# CIAO3 Cytosolic iron-sulfur assembly component 3, Homo sapiens

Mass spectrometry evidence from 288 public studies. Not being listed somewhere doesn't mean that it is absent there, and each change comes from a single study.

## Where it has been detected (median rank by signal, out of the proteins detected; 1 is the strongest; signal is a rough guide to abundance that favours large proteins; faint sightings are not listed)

• OVCAR-8 cells  rank 1200 of 6000 (1 study)
• CA1 region of hippocampus  rank 1400 of 5300 (1 study)
• A1847 cells  rank 1700 of 4400 (1 study)
• prostate tumor orthograft (Homo sapiens with Mus musculus)  rank 1400 of 3000 (1 study)
• hippocampus  rank 2000 of 5300 (1 study)
• synovial membrane  rank 2300 of 7000 (1 study)
• kidney tubules  rank 2100 of 5000 (1 study)
• LM2 cells  rank 2700 of 7100 (1 study)
• HEK293T cells (Homo sapiens with Severe acute respiratory syndrome coronavirus 2)  rank 2300 of 5200 (1 study)
• prostate cancer organoids  rank 2800 of 7100 (1 study)
• 1321N1 cells  rank 3500 of 11000 (1 study)
• lentoid bodies  rank 3200 of 8700 (1 study)
• brain  rank 2500 of 5500 (2 studies, 2500 to 2600)
• HMy2.C1R cells  rank 3100 of 7700 (1 study)
• choroid plexus organoids  rank 2800 of 6300 (1 study)
• patient-derived glioblastoma cells  rank 2200 of 4100 (1 study)
• pleura  rank 2700 of 5500 (1 study)
• KG-1a cells  rank 2800 of 6000 (1 study)
• HMC3 cells  rank 3300 of 8200 (1 study)
• SKM-1 cells  rank 2900 of 6000 (1 study)
• kidney  rank 2700 of 5400 (2 studies, 2600 to 2900)
• OCI-AML5 cells  rank 2900 of 5900 (1 study)
• ME-1 cells  rank 2900 of 5800 (1 study)
• GSC456 glioblastoma stem cells  rank 3200 of 7000 (1 study)
• urothelial cells (Homo sapiens with BK polyomavirus)  rank 3400 of 7500 (1 study)
• heart  rank 2500 of 4200 (1 study)
• urothelial cells  rank 3400 of 7500 (1 study)
• CD34+ hematopoietic stem/progenitor cells  rank 3300 of 7000 (1 study)
• cerebral organoids  rank 3400 of 7500 (3 studies, 2300 to 5100)
• naive T cells  rank 2900 of 5400 (1 study)
• left ventricle  rank 3100 of 6200 (3 studies, 2800 to 3700)
• D283 Med cells  rank 3900 of 9600 (1 study)
• temporal cortex  rank 2800 of 4800 (2 studies, 2600 to 2900)
• adrenal gland  rank 3300 of 6900 (2 studies, 2800 to 3900)
• AML blasts  rank 3100 of 5800 (2 studies, 2700 to 3400)
• induced neurons  rank 3600 of 8000 (2 studies, 3100 to 4100)
• UT-7 cells  rank 3100 of 5900 (1 study)
• OCI-AML2 cells  rank 2700 of 4400 (2 studies, 1800 to 3600)
• T47D cells  rank 3000 of 5300 (4 studies, 2600 to 3800)
• substantia nigra  rank 3000 of 5200 (1 study)
• iPSC-derived dopaminergic neurons  rank 3900 of 8800 (1 study)
• telencephalic organoids  rank 3200 of 5900 (1 study)
• mobilized peripheral blood CD34+ cells  rank 3800 of 8300 (1 study)
• SK-N-BE(2) cells  rank 3600 of 7600 (1 study)
• bone marrow plasma cells  rank 3200 of 5900 (1 study)
• hepatocytes  rank 2700 of 4300 (2 studies)
• T cells  rank 3100 of 5400 (1 study)
• rectal cancer  rank 2700 of 4000 (1 study)
• right atrium  rank 3100 of 5200 (2 studies, 3000 to 3100)
• iPSC-derived retinal pigment epithelium  rank 3700 of 7600 (1 study)
• EA.hy926 cells  rank 3800 of 7900 (2 studies, 3700 to 4000)
• HL-60 cells  rank 3300 of 5700 (1 study)
• medulloblastoma tumor  rank 3900 of 8300 (1 study)
• RC-K8 cells  rank 3800 of 7800 (1 study)
• OE33 cells  rank 3200 of 5500 (1 study)
• breast tumor  rank 3000 of 4900 (1 study)
• leukemic stem/progenitor cells  rank 3900 of 7800 (1 study)
• AML cells  rank 3600 of 6600 (1 study)
• MM.1S cells  rank 3700 of 7100 (2 studies, 3000 to 4300)
• PL-21 cells  rank 3400 of 5700 (1 study)
• colon goblet cells  rank 3600 of 6800 (1 study)
• Caco-2 cells  rank 3500 of 6000 (2 studies, 3200 to 3800)
• left atrium  rank 3200 of 5300 (1 study)
• exocrine pancreas  rank 3700 of 6700 (1 study)
• trophectoderm-like cells  rank 4200 of 8600 (1 study)
• SUM159PT cells  rank 3400 of 5800 (2 studies, 3100 to 3800)
• A549 cells (Homo sapiens with Simian adenovirus Y25 with Severe acute respiratory syndrome coronavirus 2)  rank 3600 of 6400 (1 study)
• U-87 MG cells  rank 3900 of 7400 (1 study)
• THP-1 cells  rank 3300 of 5300 (2 studies, 2400 to 4100)
• SK-MEL-28 cells  rank 4700 of 11000 (1 study)
• myocardium  rank 3500 of 6000 (1 study)
• perirhinal cortex  rank 3200 of 4900 (1 study)
• jejunal mucosa  rank 3700 of 6400 (1 study)
• pancreas  rank 3600 of 6200 (1 study)
• white matter  rank 3800 of 6900 (1 study)
• cardiac organoids  rank 3700 of 6600 (1 study)
• pancreatic islets  rank 3900 of 6900 (1 study)
• sperm  rank 3300 of 5000 (3 studies, 2200 to 3300)
• colorectal adenoma  rank 3700 of 6300 (2 studies, 3000 to 4400)
• Merkel cell carcinoma xenograft tumor (Homo sapiens with Mus musculus)  rank 4800 of 11000 (1 study)
• Jurkat cells  rank 4000 of 7200 (8 studies, middle half 3700 to 4300)
• renal proximal tubular epithelial cells  rank 4100 of 7500 (1 study)
• mesenchymal stem cells  rank 4100 of 7500 (1 study)
• MCF-7 cells  rank 4100 of 7400 (13 studies, middle half 3800 to 4300)
• granulosa cells  rank 3600 of 5700 (1 study)
• MFM223 and MDA-MB-231 cells  rank 3900 of 6900 (1 study)
• TT cells  rank 4200 of 8100 (1 study)
• Calu-3 cells (Homo sapiens with Severe acute respiratory syndrome coronavirus 2)  rank 4100 of 7500 (2 studies, 3900 to 4200)
• MAST109 cells  rank 4400 of 8700 (1 study)
• EOL-1 cells  rank 3600 of 5900 (1 study)
• liver  rank 3600 of 5800 (6 studies, 1600 to 4900)
• iPSC-derived microglia  rank 3900 of 6700 (2 studies, 3400 to 4300)
• pelvis bone marrow  rank 3500 of 5500 (1 study)
• SD-1 cells  rank 3600 of 5700 (1 study)
• brain organoids (Homo sapiens with Oropouche virus)  rank 3400 of 5200 (1 study)
• OECM-1 cells  rank 3900 of 6700 (1 study)
• medulloblastoma  rank 4200 of 7700 (2 studies, 3900 to 4500)
• OPM-2 cells  rank 4300 of 8100 (1 study)
• patient-derived tumoroids  rank 3900 of 6600 (1 study)
• GAMG cells  rank 4100 of 7400 (1 study)
• skin  rank 3500 of 5400 (1 study)
• pancreatic neuroendocrine neoplasm  rank 4000 of 7000 (1 study)
• HCT116 cells  rank 4100 of 7300 (8 studies, middle half 3200 to 4800)
• HEL92.1.7 cells  rank 3700 of 5800 (1 study)
• kidney tubulointerstitium  rank 4000 of 6800 (1 study)
• MV4-11 cells  rank 4100 of 7000 (4 studies, 3000 to 5200)
• Ramos cells  rank 4000 of 6800 (1 study)
• EBC-1 cells  rank 4100 of 7100 (1 study)
• umbilical vein endothelial cells  rank 3900 of 6500 (1 study)
• Flp-In T-REx 293 cells  rank 4400 of 8300 (1 study)
• H1299 cells  rank 4200 of 7500 (2 studies, 4100 to 4300)
• H441 cells  rank 4300 of 7700 (2 studies, 4200 to 4400)
• MM6 cells  rank 3800 of 5900 (1 study)
• renal proximal tubular epithelial cells (Homo sapiens with BK polyomavirus)  rank 4300 of 7500 (1 study)
• lung  rank 4900 of 9800 (2 studies, 4300 to 5500)
• A549 cells  rank 4300 of 7500 (14 studies, middle half 3500 to 5000)
• PLB-985 cells  rank 3800 of 5900 (1 study)
• U2OS cells  rank 4800 of 9300 (2 studies, 4500 to 5100)
• placenta barrier model  rank 4200 of 7000 (1 study)
• lung tumor  rank 4100 of 6800 (2 studies, 3900 to 4300)
• A549-ACE2 cells (Homo sapiens with Severe acute respiratory syndrome coronavirus 2)  rank 4000 of 6300 (1 study)
• kidney cortex  rank 3900 of 6200 (1 study)
• LNCaP cells  rank 4400 of 7700 (2 studies, 3900 to 4900)
• LS180 cells  rank 5200 of 11000 (1 study)
• K562 cells  rank 4200 of 7100 (11 studies, middle half 3600 to 4500)
• colorectal tumor  rank 5000 of 10000 (1 study)
• 22Rv1 cells  rank 4200 of 7000 (2 studies, 3800 to 4700)
• A375 cells  rank 4300 of 7100 (4 studies, 3900 to 4900)
• thoracic aorta  rank 4200 of 6800 (1 study)
• giant cell tumor of bone cells  rank 4300 of 7000 (1 study)
• Mono-Mac-6 cells  rank 4000 of 6000 (1 study)
• Mast97 cells  rank 4800 of 8700 (1 study)
• prefrontal cortex  rank 4700 of 8500 (1 study)
• colon cancer cells  rank 4000 of 6100 (1 study)
• MRC-5 cells  rank 3900 of 5900 (1 study)
• osteoblasts  rank 4300 of 7100 (1 study)
• glioma stem cells  rank 4700 of 8500 (2 studies, 3600 to 5800)
• BT-549 cells  rank 4400 of 7200 (2 studies, 3700 to 5100)
• OV81.2 cells  rank 4400 of 7200 (1 study)
• SIG-M5 cells  rank 3900 of 5800 (1 study)
• kidney tubular epithelial cells  rank 4900 of 9200 (1 study)
• jejunal enterocytes  rank 4000 of 6200 (1 study)
• TEX cells  rank 4200 of 6800 (1 study)
• jejunal enteroids  rank 4200 of 6700 (1 study)
• SK-N-BE(2) cells (Homo sapiens with Human alphaherpesvirus 3)  rank 3900 of 5600 (1 study)
• ML-2 cells  rank 3900 of 5800 (1 study)
• T-REx-293 cells  rank 4900 of 8900 (1 study)
• exocrine pancreas parenchyma  rank 4000 of 5900 (1 study)
• NCI-H929 cells  rank 4800 of 8500 (1 study)
• HCCLM3 cells  rank 4000 of 5800 (1 study)
• glioblastoma cells  rank 4400 of 7200 (1 study)
• U-937 cells  rank 4200 of 6500 (2 studies, 3500 to 4900)
• HEK293 cells  rank 4400 of 7200 (17 studies, middle half 3600 to 4600)
• MRC-5 cells (Homo sapiens with Simian adenovirus Y25 with Severe acute respiratory syndrome coronavirus 2)  rank 4000 of 5900 (1 study)
• H460 cells  rank 4200 of 6500 (1 study)
• induced pluripotent stem cells  rank 4700 of 8000 (3 studies, 3800 to 5300)
• bone marrow mesenchymal stem cells  rank 4400 of 7100 (1 study)
• HEK293T cells  rank 4600 of 7600 (13 studies, middle half 3800 to 4900)
• HaCaT cells  rank 5000 of 9000 (2 studies, 4700 to 5200)
• articular chondrocytes  rank 4500 of 7200 (1 study)
• BT-474 cells  rank 4500 of 7300 (2 studies, 3300 to 5700)
• RKO cells  rank 4500 of 7400 (1 study)
• ovarian tumor  rank 4800 of 8100 (2 studies, 4600 to 5000)
• LNCaP AI cells  rank 4300 of 6700 (1 study)
• MD55A3 cells  rank 4600 of 7700 (1 study)
• iPSC-derived neurons  rank 4600 of 7600 (2 studies, 4200 to 5000)
• A549-ACE2 cells  rank 4200 of 6300 (1 study)
• LS1034 cells  rank 4700 of 7900 (1 study)
• cortical organoids  rank 4100 of 6100 (1 study)
• 1BR3-hTERT cells  rank 4600 of 7400 (1 study)
• HepG2 cells  rank 4800 of 8200 (4 studies, 4200 to 5500)
• osteosarcoma cells  rank 4500 of 7100 (1 study)
• SW480 cells  rank 5000 of 8500 (1 study)
• prostate cancer cells  rank 5300 of 9600 (1 study)
• HAP1 cells  rank 4800 of 7900 (2 studies, 4700 to 4900)
• iPSC-derived macrophages  rank 5200 of 9100 (1 study)
• MDA-MB-468 cells  rank 4900 of 8200 (2 studies, 3800 to 6100)
• cancer cell lines  rank 4600 of 7300 (1 study)
• metastatic pancreatic ductal adenocarcinoma tumor  rank 4600 of 7000 (1 study)
• hESC-derived organoids  rank 4600 of 7200 (1 study)
• melanoma  rank 4700 of 7300 (1 study)
• QBI-293 cells  rank 4600 of 7000 (1 study)
• MOLM-13 cells  rank 4800 of 7600 (2 studies, 3700 to 5900)
• MCF10A cells  rank 5100 of 8400 (2 studies, 5000 to 5100)
• HT-29 cells  rank 5300 of 9100 (3 studies, 1500 to 5300)
• NCI-H660 cells  rank 5400 of 9500 (1 study)
• HFFF-TERT fibroblasts (Homo sapiens with Human betaherpesvirus 5)  rank 4900 of 7800 (1 study)
• colon organoids  rank 4800 of 7500 (1 study)
• JJN-3 cells  rank 5200 of 8400 (1 study)
• transplanted colon organoids  rank 4600 of 6700 (1 study)
• skin organoid epidermis  rank 4800 of 7100 (1 study)
• pancreatic tumor  rank 5200 of 8200 (2 studies, 5100 to 5400)
• PSN1 cells  rank 5500 of 8900 (1 study)
• A-498 cells  rank 5000 of 7400 (1 study)
• lymphoma cell lines  rank 5600 of 9100 (1 study)
• A549 cells (Homo sapiens with Influenza A virus)  rank 5500 of 8800 (2 studies, 4900 to 6100)
• SH-SY5Y cells  rank 5800 of 9400 (4 studies, 4600 to 6500)
• cultured cancer cells  rank 5500 of 8300 (1 study)
• KCNR cells  rank 5600 of 8700 (1 study)
• embryoid bodies  rank 5700 of 9000 (1 study)
• PANC-1 cells  rank 5600 of 8500 (2 studies, 5500 to 5700)
• iPSC-derived neuronal cells  rank 5300 of 7600 (1 study)
• PC-3 cells  rank 5500 of 8300 (2 studies, 5000 to 6000)
• MDA-MB-231 cells  rank 5900 of 9300 (4 studies, 3800 to 6000)
• Flp-In 293 cells  rank 5400 of 7700 (1 study)
• SW1463 cells  rank 5700 of 8600 (1 study)
• embryonic stem cells  rank 6000 of 9300 (2 studies, 5900 to 6100)
• DLD-1 cells  rank 6000 of 9300 (2 studies, 6000 to 6100)
• head and neck squamous cell carcinoma tumor  rank 6000 of 9200 (1 study)
• iPSC-derived neural cells  rank 5800 of 8300 (1 study)
• HEK293 Flp-In cells  rank 5800 of 8400 (1 study)
• kidney endothelial cells  rank 5900 of 8500 (1 study)
• foreskin fibroblasts  rank 6100 of 9000 (1 study)
• Huh7 cells  rank 6900 of 11000 (1 study)
• iPSC-derived cardiomyocytes  rank 7700 of 11000 (1 study)

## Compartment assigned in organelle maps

• cytosol  Flp-In 293 cells, HEK293 cells, SGBS adipocytes, SGBS preadipocytes, A549 cells

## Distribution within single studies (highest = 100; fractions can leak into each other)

• haematopoietic and lymphoid cancer cell lines 100, pleura cancer cell lines 60, urinary tract cancer cells 58, large intestine cancer cell lines 58, down to biliary tract cancer cell lines 33
• HCC1419 cells 100, T47D cells 75, MCF7 cells 70, MDA-MB-157 cells 55, down to CAL-51 cells 47
• SKM-1 cells 100, KG-1a cells 98, OCI-AML5 cells 97, ME-1 cells 95, down to KG-1 cells 31
• TT cells 100, COR-L24 cells 3

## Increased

• osteogenic induction for 14 days vs growth medium (day 0), mock control cells [human ASC/TERT1 adipose-derived mesenchymal stem cells carrying an empty vector]: 3× (n=3)
• osteogenic induction for 14 days vs growth medium (day 0), control shRNA cells [human ASC/TERT1 adipose-derived mesenchymal stem cells carrying a control shRNA vector]: 2.6× (n=3)
• triple-negative breast tumor vs matched adjacent non-tumor tissue [surgically resected breast tissue from patients with triple-negative breast cancer]: 1.6× (n=9)
• SARS-CoV-2 infection (24 h) vs mock [human Calu-3 cells]: 1.3× (n=3)
• cortical organoids (IDMA medium) vs undifferentiated iPSCs [10-week cortical organoids differentiated from human induced pluripotent stem cells vs human induced pluripotent stem cells (UCLiOO017-A-1 line)]: 2.6× (n=3)
• TGFB1 (10 ng/mL, 48 h) vs untreated [human HCCLM3 hepatocellular carcinoma cells]: 5.4× (n=3)
• day 7 of neuronal induction vs undifferentiated iPSCs [human iPSC-derived cells carrying doxycycline-inducible NGN2, cultured feeder-free]: 1.7× (n=3)
• day 14 of neuronal induction vs undifferentiated iPSCs [human iPSC-derived cells carrying doxycycline-inducible NGN2, cultured feeder-free]: 1.6× (n=3)
• day 14 of neuronal differentiation vs undifferentiated iPSCs [human KOLF2.1J iPSCs differentiated into neurons in culture]: 1.7× (n=5)
• day 28 of neuronal differentiation vs undifferentiated iPSCs [human KOLF2.1J iPSCs differentiated into neurons in culture]: 1.8× (n=5)
• PMA vs untreated, in SNORD91A-inactivated cells [human K562 cells with SNORD91A gene inactivated]: quantified only in SNORD91A KO PMA (n=4)
• DOT1L inhibitor plus EZH2 inhibitor vs DMSO [human OCI-Ly8 diffuse large B cell lymphoma cells]: 2.7× (n=4)
• rosiglitazone vs DMSO (4 days) [in vitro differentiated human SGBS adipocytes]: 1.5× (n=4)
• rosiglitazone vs DMSO (8 days) [in vitro differentiated human SGBS adipocytes]: 1.8× (n=3)
• 10 µM TBBPS vs DMSO (8 days) [in vitro differentiated human SGBS adipocytes]: 1.6× (n=4)
• 10 µM TCBPS vs DMSO (8 days) [in vitro differentiated human SGBS adipocytes]: 1.7× (n=4)
• 8 days vs 0 min of differentiation [human pluripotent stem cells differentiating into cerebral organoids]: 1.5× (n=4)

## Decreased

• riboflavin-deficient vs 1 µM riboflavin medium, 96 h [human A375 melanoma cells]: 2.4× (n=5)
• riboflavin-deficient vs 1 µM riboflavin medium, 144 h [human A375 melanoma cells]: 4.3× (n=5)
• BRAF-inhibitor-resistant A375R vs parental A375, both DMSO-treated [BRAF-inhibitor-resistant human A375R melanoma cells selected with PLX4032 vs human A375 melanoma cells]: quantified only in A375 DMSO (n=4)
• PR8 virus with NS1 F103/M106 infection vs mock [human A549 cells]: 1.6× (n=6)
• bleomycin (60 ug/mL, 72 h) vs DMSO control [human A549 lung adenocarcinoma cells]: 1.5× (n=5)
• EBV infection (4 days) vs uninfected [primary B cells isolated from human peripheral blood and cultured]: 1.7× (n=3)
• EBV infection (7 days) vs uninfected [primary B cells isolated from human peripheral blood and cultured]: 1.8× (n=3)
• TNFa-mix vs untreated [human Caco-2 cells]: 1.7× (n=6)
• covalent PIN1 inhibitor CL41 vs DMSO [cultured human cells]: 1.8× (n=2)
• covalent PIN1 inhibitor CL71 vs DMSO [cultured human cells]: 1.5× (n=2)
• orthochromatic stage vs polychromatophilic stage [FACS-sorted erythroid cells from in vitro differentiation of human CD34+ hematopoietic stem and progenitor cells]: 7.3× (n=4)
• invasive carcinoma vs FOXJ1-negative epithelium [laser-microdissected epithelial cells from human fallopian tube lesions and high-grade serous carcinoma]: 1.7× (n=6)
• 5 µM FRB44 vs untreated [patient-derived GNS166 glioma stem cells cultured as adherent neural stem cell cultures]: 1.7× (n=4)
• FLAG-UPF3A overexpression vs wild type [human HEK293 cells]: quantified only in wild type (n=4)
• DMAC1 knockout vs wild type [human HEK293T cells]: 1.5× (n=3)
• iPSC 201B7 vs parental dermal fibroblasts [human induced pluripotent stem cells 201B7 vs human dermal fibroblasts HDF1388 in culture]: 4.9× (n=3)
• tamoxifen-resistant (TAMR) vs parental, both serum-starved and unstimulated [human MCF7 breast cancer cells]: 1.6× (n=3)
• 5 uM brequinar (24 h) vs DMSO [human PaTu-8902 pancreatic cancer cells]: 1.4× (n=3)
• PC3 prostate cancer cells vs benign RWPE-1 cells, both in MEM [human PC3 prostate cancer cells vs human RWPE-1 benign prostate epithelial cells]: 1.6× (n=3)
• compound T (48 h) vs DMSO [human PC3 cells]: 1.6× (n=3)
• 500 nM decitabine vs untreated [human SKOV3-IP1 ovarian cancer cells]: quantified only in control (n=3)
• MVA infection with cytosine arabinoside (12 h) vs mock-infected (12 h) [PMA-differentiated human THP-1 macrophages]: 1.3× (n=2)

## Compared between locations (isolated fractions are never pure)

• nucleus vs cytosol, resting cells [Homo sapiens CD4+ T cells]: 4.2× lower (n=3)
• membrane/organelle fraction vs cytosol, resting cells [Homo sapiens CD4+ T cells]: 3.2× lower (n=3)
• nucleus vs cytosol [human neural stem cells]: 3.3× lower (n=4)